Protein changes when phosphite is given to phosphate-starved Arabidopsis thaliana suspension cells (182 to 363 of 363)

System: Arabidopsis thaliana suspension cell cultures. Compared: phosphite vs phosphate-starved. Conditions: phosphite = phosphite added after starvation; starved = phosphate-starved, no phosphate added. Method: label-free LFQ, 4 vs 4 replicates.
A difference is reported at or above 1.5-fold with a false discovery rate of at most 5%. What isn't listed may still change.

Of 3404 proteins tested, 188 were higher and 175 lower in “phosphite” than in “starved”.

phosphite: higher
id,protein_name,fold,consistent_replicates,q
RBP47A,Polyadenylate-binding protein RBP47A,1.9-fold,4/4,0.001
PATL1,Patellin-1,1.9-fold,4/4,0.003
At2g21440,RNA-binding (RRM/RBD/RNP motifs) family protein,1.9-fold,4/4,0.009
AT5G17270.1,Protein prenylyltransferase superfamily protein,1.9-fold,4/4,0.003
WDR12,Ribosome biogenesis protein WDR12 homolog,1.9-fold,4/4,0.006
At3g21540,transducin family protein / WD-40 repeat family protein,1.9-fold,4/4,0.02
RH16,DEAD-box ATP-dependent RNA helicase 16,1.9-fold,4/4,0.001
SWA1,Protein SLOW WALKER 1,1.9-fold,4/4,0.02
HDG6,Homeobox-leucine zipper protein HDG6,1.9-fold,4/4,0.008
MPK8,Mitogen-activated protein kinase 8,1.9-fold,4/4,0.004
RACK1C,Small ribosomal subunit protein RACK1x,1.8-fold,4/4,0.001
XYL1,Alpha-xylosidase 1,1.8-fold,4/4,0.005
LA1,La protein 1,1.8-fold,4/4,0.0002
At5g15750,Alpha-L RNA-binding motif/Ribosomal protein S4 family protein,1.8-fold,4/4,0.01
BCB,Blue copper protein,1.8-fold,4/4,0.002
TPS11,"Probable alpha,alpha-trehalose-phosphate synthase [UDP-forming] 11",1.8-fold,4/4,0.007
At3g01160,pre-rRNA-processing ESF1-like protein,1.8-fold,4/4,0.04
RRP6L2,Protein RRP6-like 2,1.8-fold,4/4,0.005
AT1G63810,nucleolar protein,1.8-fold,4/4,0.01
EOL1,Protein ENHANCER OF LHP1 1,1.8-fold,4/4,0.009
TOPP6,Serine/threonine-protein phosphatase PP1 isozyme 6,1.8-fold,4/4,0.02
AT1G30880,Uncharacterized protein,1.8-fold,4/4,0.02
MSR2,Protein MANNAN SYNTHESIS-RELATED 2,1.8-fold,4/4,0.001
AT3G57000.1,nucleolar essential protein-like protein,1.8-fold,4/4,0.02
GSTF2/GSTF3,Glutathione S-transferase F2,1.7-fold,4/4,0.01
At1g22410,Class-II DAHP synthetase family protein,1.7-fold,4/4,0.006
AT5G64420.1,DNA polymerase V family,1.7-fold,4/4,0.01
AT3G61820.1,Eukaryotic aspartyl protease family protein,1.7-fold,4/4,0.03
At1g04190,Tetratricopeptide repeat (TPR)-like superfamily protein,1.7-fold,4/4,0.008
At3g62240,RING/U-box superfamily protein,1.7-fold,4/4,0.01
At2g23930,Probable small nuclear ribonucleoprotein G,1.7-fold,4/4,0.03
XI-K/XI-E/XI-C,Myosin-17,1.7-fold,4/4,0.002
TIM23-2,Mitochondrial import inner membrane translocase subunit TIM23-2,1.7-fold,4/4,0.01
NLE1,Notchless protein homolog,1.7-fold,4/4,0.008
At4g15770,RNA binding protein,1.7-fold,4/4,0.02
OM64,"Outer envelope protein 64, mitochondrial",1.7-fold,4/4,0.03
LARP1A,La-related protein 1A,1.7-fold,4/4,0.004
MIK2,MDIS1-interacting receptor like kinase 2,1.7-fold,4/4,0.003
At5g08420,RNA-binding KH domain-containing protein,1.7-fold,4/4,0.02
NUCL1,Nucleolin 1,1.7-fold,4/4,0.01
RPL13AD,Large ribosomal subunit protein uL13w,1.7-fold,4/4,0.01
XTH18/XTH17/XTH19,Probable xyloglucan endotransglucosylase/hydrolase protein 18,1.7-fold,4/4,0.001
DCAF1,DDB1- and CUL4-associated factor homolog 1,1.7-fold,4/4,0.02
RPL13D,Large ribosomal subunit protein eL13x,1.7-fold,4/4,0.04
AT1G36050,Endoplasmic reticulum vesicle transporter protein,1.7-fold,4/4,0.03
DHS1,"Phospho-2-dehydro-3-deoxyheptonate aldolase 1, chloroplastic",1.7-fold,4/4,0.002
RRP45B,Exosome complex component RRP45B,1.7-fold,4/4,0.006
AT1G14710,hydroxyproline-rich glycoprotein family protein,1.6-fold,4/4,0.004
CGR2,Probable pectin methylesterase CGR2,1.6-fold,4/4,0.004
PRMT3,Probable protein arginine N-methyltransferase 3,1.6-fold,4/4,0.007
CAD5,Cinnamyl alcohol dehydrogenase 5,1.6-fold,4/4,0.001
At5g33300,chromosome-associated kinesin-like protein,1.6-fold,4/4,0.02
At4g32285,Probable clathrin assembly protein At4g32285,1.6-fold,4/4,0.009
RH48,Probable DEAD-box ATP-dependent RNA helicase 48,1.6-fold,4/4,0.003
AT1G21080,DNAJ heat shock N-terminal domain-containing protein,1.6-fold,4/4,0.03
AT4G14350.3,AGC (cAMP-dependent%2C cGMP-dependent and protein kinase C) kinase family protein,1.6-fold,4/4,0.008
RH14,DEAD-box ATP-dependent RNA helicase 14,1.6-fold,4/4,0.001
STP1,Sugar transport protein 1,1.6-fold,4/4,0.007
RPL8C,Large ribosomal subunit protein uL2x,1.6-fold,4/4,0.03
AT4G04940,transducin family protein / WD-40 repeat family protein,1.6-fold,4/4,0.04
RPL5B,Large ribosomal subunit protein uL18y,1.6-fold,4/4,0.0003
FIB2,rRNA 2'-O-methyltransferase fibrillarin 2,1.6-fold,4/4,0.002
RPL5A,Large ribosomal subunit protein uL18z,1.6-fold,4/4,0.005
atpE,"ATP synthase epsilon chain, chloroplastic",1.6-fold,4/4,0.01
AT5G06110,DnaJ and myb-like DNA-binding domain-containing protein,1.6-fold,4/4,0.01
NRPA2,DNA-directed RNA polymerase I subunit 2,1.6-fold,4/4,0.02
AT4G02720.1,Ras-induced vulval development antagonist protein,1.6-fold,4/4,0.01
At2g03820,nonsense-mediated mRNA decay NMD3 family protein,1.6-fold,4/4,0.002
RPL13AA,Large ribosomal subunit protein uL13z,1.6-fold,4/4,0.001
CYP73A5,Trans-cinnamate 4-monooxygenase,1.6-fold,4/4,0.0005
At2g12550,ubiquitin-associated (UBA)/TS-N domain-containing protein,1.6-fold,4/4,0.01
At5g24710,Transducin/WD40 repeat-like superfamily protein,1.6-fold,4/4,0.003
NRPB5A,DNA-directed RNA polymerases II and IV subunit 5A,1.6-fold,4/4,0.01
ACBP1,Acyl-CoA-binding domain-containing protein 1,1.6-fold,4/4,0.008
RPL9B,Large ribosomal subunit protein uL6z/uL6y,1.6-fold,4/4,0.008
NOP5-1,Probable nucleolar protein 5-1,1.6-fold,4/4,0.002
PMD1,Peroxisomal and mitochondrial division factor 1,1.6-fold,4/4,0.04
AT3G52660.3,RNA-binding (RRM/RBD/RNP motifs) family protein,1.6-fold,4/4,0.05
RPP3B,Large ribosomal subunit protein P3y,1.6-fold,4/4,0.02
BOP1,Ribosome biogenesis protein BOP1 homolog,1.6-fold,4/4,0.02
NRP1,NAP1-related protein 1,1.6-fold,4/4,0.007
At1g80270,"Pentatricopeptide repeat-containing protein At1g80270, mitochondrial",1.5-fold,4/4,0.007
ALY3,THO complex subunit 4C,1.5-fold,4/4,0.03
TSN1,Ribonuclease TUDOR 1,1.5-fold,4/4,0.002
TIM17-2,Mitochondrial import inner membrane translocase subunit TIM17-2,1.5-fold,4/4,0.04
RPL9D,Large ribosomal subunit protein uL6x,1.5-fold,3/3,0.03
EXL1,Protein EXORDIUM-like 1,1.5-fold,4/4,0.01
RPL13AB,Large ribosomal subunit protein uL13y,1.5-fold,4/4,0.007
CKA4,"Casein kinase II subunit alpha-4, chloroplastic",1.5-fold,4/4,0.003
TIF3H1,Eukaryotic translation initiation factor 3 subunit H,1.5-fold,4/4,0.008
AT5G25754,RNA polymerase I-associated factor PAF67,1.5-fold,4/4,0.0009
NOP2B,26S rRNA (cytosine-C(5))-methyltransferase NOP2B,1.5-fold,4/4,0.03
RPL38A,Large ribosomal subunit protein eL38z/eL38y,1.5-fold,4/4,0.03
At1g29470,Probable methyltransferase PMT24,1.5-fold,4/4,0.008
AT1G03220.1,Eukaryotic aspartyl protease family protein,1.5-fold,4/4,0.01
RPL12B,Large ribosomal subunit protein uL11y,1.5-fold,4/4,0.003
RPL30B,Large ribosomal subunit protein eL30y,1.5-fold,4/4,0.006
PDIL1-6,Protein disulfide isomerase-like 1-6,1.5-fold,4/4,0.004

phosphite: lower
gene_or_accession,name,fold,consistent_replicates,q
GSTT1,Glutathione S-transferase T1,1.8-fold,4/4,0.0009
CSY3,"Citrate synthase 3, peroxisomal",1.8-fold,4/4,0.004
AT3G15690.2,Single hybrid motif superfamily protein,1.8-fold,4/4,0.03
PDF2.3,Defensin-like protein 1,1.8-fold,4/4,0.04
PER28,Peroxidase 28,1.8-fold,3/3,0.05
GPX6,"Probable phospholipid hydroperoxide glutathione peroxidase 6, mitochondrial",1.8-fold,4/4,0.004
SPS1,Sucrose-phosphate synthase 1,1.8-fold,4/4,0.0002
PHT1-4,Inorganic phosphate transporter 1-4,1.8-fold,4/4,0.002
EIF4B1,Eukaryotic translation initiation factor 4B1,1.8-fold,4/4,0.04
At3g53970,Probable proteasome inhibitor,1.8-fold,4/4,0.0004
PFP-BETA2,Pyrophosphate--fructose 6-phosphate 1-phosphotransferase subunit beta 2,1.8-fold,4/4,0.008
CCH,Copper transport protein CCH,1.8-fold,4/4,0.005
AT3G11780,MD-2-related lipid recognition domain-containing protein / ML domain-containing protein,1.8-fold,4/4,0.002
SQD2,Sulfoquinovosyl transferase SQD2,1.8-fold,4/4,0.0009
DJ1A,Protein DJ-1 homolog A,1.8-fold,4/4,0.02
AIG2B,Protein AIG2 B,1.8-fold,4/4,0.01
ANN1,Annexin D1,1.8-fold,4/4,0.005
KAT1,"3-ketoacyl-CoA thiolase 1, peroxisomal",1.8-fold,4/4,0.01
At1g60730,Probable aldo-keto reductase 5,1.8-fold,4/4,0.0006
At5g19440,NAD(P)-binding Rossmann-fold superfamily protein,1.7-fold,4/4,0.0009
CHLH,"Magnesium-chelatase subunit ChlH, chloroplastic",1.7-fold,4/4,0.03
NIFU5,"NifU-like protein 5, mitochondrial",1.7-fold,4/4,0.01
PAO,"Pheophorbide a oxygenase, chloroplastic",1.7-fold,4/4,0.01
At1g41830,SKU5-similar 6,1.7-fold,4/4,0.004
CAM6/CAM7,Calmodulin-6,1.7-fold,4/4,0.003
GLX1,Lactoylglutathione lyase GLX1,1.7-fold,4/4,0.0009
At1g33780,electron transporter%2C putative (DUF179),1.7-fold,4/4,0.02
PGDH2,"D-3-phosphoglycerate dehydrogenase 2, chloroplastic",1.7-fold,4/4,0.002
AKR4C10,Aldo-keto reductase family 4 member C10,1.7-fold,4/4,0.005
AT5G03880.1,Thioredoxin family protein,1.7-fold,4/4,0.03
APA1,Aspartic proteinase A1,1.7-fold,4/4,0.003
TRX5,Thioredoxin H5,1.7-fold,4/4,0.04
CTIMC,"Triosephosphate isomerase, cytosolic",1.7-fold,4/4,0.0004
GLB1,Nitrogen regulatory protein P-II homolog,1.6-fold,4/4,0.04
CAR8,Protein C2-DOMAIN ABA-RELATED 8,1.6-fold,4/4,0.04
BETAB-AD,Beta-adaptin-like protein B,1.6-fold,4/4,0.04
IPMS2,"2-isopropylmalate synthase 2, chloroplastic",1.6-fold,4/4,0.05
CRT2,Calreticulin-2,1.6-fold,4/4,0.003
CML14,Probable calcium-binding protein CML14,1.6-fold,4/4,0.001
AIG2LA,AIG2-like protein A,1.6-fold,4/4,0.01
ANN2,Annexin D2,1.6-fold,4/4,0.02
At3g61260,Uncharacterized protein At3g61260,1.6-fold,4/4,0.02
TIL,Temperature-induced lipocalin-1,1.6-fold,4/4,0.007
AT1G78150,N-lysine methyltransferase,1.6-fold,4/4,0.005
ZDS1,"Zeta-carotene desaturase, chloroplastic/chromoplastic",1.6-fold,3/3,0.02
NPC3,Non-specific phospholipase C3,1.6-fold,4/4,0.01
RAD23D,Ubiquitin receptor RAD23d,1.6-fold,4/4,0.001
FAHD1,"Oxaloacetate tautomerase FAHD1, mitochondrial",1.6-fold,4/4,0.03
PBC1/PBC2,Proteasome subunit beta type-3-A,1.6-fold,4/4,0.04
ARD3/ARD2,Acireductone dioxygenase 3,1.6-fold,4/4,0.02
AT4G22530,S-adenosyl-L-methionine-dependent methyltransferases superfamily protein,1.6-fold,4/4,0.03
At3g20100,cytochrome P450%2C family 705%2C subfamily A%2C polypeptide 19,1.6-fold,4/4,0.03
SGPP,Haloacid dehalogenase-like hydrolase domain-containing protein Sgpp,1.6-fold,4/4,0.01
DSK2A,Ubiquitin domain-containing protein DSK2a,1.6-fold,4/4,0.009
SOX,Sulfite oxidase,1.6-fold,4/4,0.007
MSSP2,Monosaccharide-sensing protein 2,1.6-fold,4/4,0.01
LSM7,Sm-like protein LSM7,1.6-fold,4/4,0.01
PAP25,Purple acid phosphatase 25,1.6-fold,4/4,0.002
PIP2-7,Aquaporin PIP2-7,1.6-fold,4/4,0.01
NIT2,Nitrilase 2,1.6-fold,4/4,0.005
PPC3,Phosphoenolpyruvate carboxylase 3,1.6-fold,4/4,0.003
At5g16870,Peptidyl-tRNA hydrolase II (PTH2) family protein,1.6-fold,4/4,0.04
PRXQ,"Peroxiredoxin Q, chloroplastic",1.6-fold,4/4,0.02
AT2G32520,alpha/beta-Hydrolases superfamily protein,1.6-fold,4/4,0.005
AT5G40450,A-kinase anchor-like protein,1.6-fold,4/4,0.007
CYTC-2,Cytochrome c-2,1.5-fold,4/4,0.03
FDH1,"Formate dehydrogenase, chloroplastic/mitochondrial",1.5-fold,4/4,0.002
DAAT,"D-amino-acid transaminase, chloroplastic",1.5-fold,4/4,0.007
AT5G61510,GroES-like zinc-binding alcohol dehydrogenase family protein,1.5-fold,4/4,0.03
MFP2,Peroxisomal fatty acid beta-oxidation multifunctional protein MFP2,1.5-fold,4/4,0.0009
PRF1,Profilin-1,1.5-fold,4/4,0.004
ATX1,Copper transport protein ATX1,1.5-fold,4/4,0.003
SCPL49,Serine carboxypeptidase-like 49,1.5-fold,4/4,0.008
TRPA1,Tryptophan synthase alpha chain,1.5-fold,4/4,0.007
SQS1,Squalene synthase 1,1.5-fold,4/4,0.03
HIR1,Hypersensitive-induced response protein 1,1.5-fold,4/4,0.05
AT3G23600,alpha/beta-Hydrolases superfamily protein,1.5-fold,4/4,0.02
VTC4,Inositol-phosphate phosphatase,1.5-fold,4/4,0.003
CYP19-2,Peptidyl-prolyl cis-trans isomerase CYP19-2,1.5-fold,4/4,0.03
MO2,Monooxygenase 2,1.5-fold,4/4,0.03
RFNR1,"Ferredoxin--NADP reductase, root isozyme 1, chloroplastic",1.5-fold,4/4,0.007
CBSX1,"CBS domain-containing protein CBSX1, chloroplastic",1.5-fold,4/4,0.04
PRXIIB,Peroxiredoxin-2B,1.5-fold,4/4,0.005
ACX4,"Acyl-coenzyme A oxidase 4, peroxisomal",1.5-fold,4/4,0.002